Mesocricetus auratus Prenylcysteine oxidase 1 (Pcyox1) [A0A1U7QQY0]

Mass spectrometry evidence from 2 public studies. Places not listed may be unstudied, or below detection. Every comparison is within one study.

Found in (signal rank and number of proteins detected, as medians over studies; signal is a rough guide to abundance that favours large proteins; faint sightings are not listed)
* BHK-21 cells | rank 400 of 7000 (1 study)
* inferior colliculus | rank 790 of 5000 (1 study)

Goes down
* hamster BHK-21 fibroblast cells; 4 °C cold exposure vs 37 °C: 1.7-fold (n=4)